Title: Rattus norvegicus Ebag9 (Receptor-binding cancer antigen expressed on SiSo cells)

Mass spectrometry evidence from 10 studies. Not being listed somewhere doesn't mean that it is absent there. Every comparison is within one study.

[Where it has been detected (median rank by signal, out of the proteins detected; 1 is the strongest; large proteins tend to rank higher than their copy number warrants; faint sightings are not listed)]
- submandibular gland: rank 1900 of 4700 (1 study)
- prostate: rank 2400 of 3900 (1 study)
- bone marrow mesenchymal stromal cells: rank 3600 of 7300 (1 study)
- kidney: rank 4000 of 7600 (2 studies, 3800 to 4200)
- hippocampus: rank 4400 of 6800 (2 studies, 2900 to 5900)
- INS-1E cells: rank 5400 of 10000 (1 study)
- neurointermediate lobe of pituitary: rank 4800 of 7000 (1 study)

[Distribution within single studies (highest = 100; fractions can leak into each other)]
- fractions of INS-1E cells: membranes 100, whole 37, nucleus 10

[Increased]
- angiotumoroids of primary rat breast tumor cells co-cultured with adipose-derived microvascular fragments in low-attachment culture vs spheroids of primary rat breast tumor cells grown in low-attachment culture | angiotumoroid (tumor cells plus microvascular fragments) vs tumor cell spheroid | 2.1x (n=4)
- angiotumoroids of primary rat breast tumor cells co-cultured with adipose-derived microvascular fragments in low-attachment culture vs spheroids of rat adipose-derived microvascular fragments grown in low-attachment culture | angiotumoroid (tumor cells plus microvascular fragments) vs microvascular fragment spheroid | 2.4x (n=4)

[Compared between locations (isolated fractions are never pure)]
- Rattus norvegicus INS-1E cells | membrane fraction vs total lysate | 2.1x higher (n=3)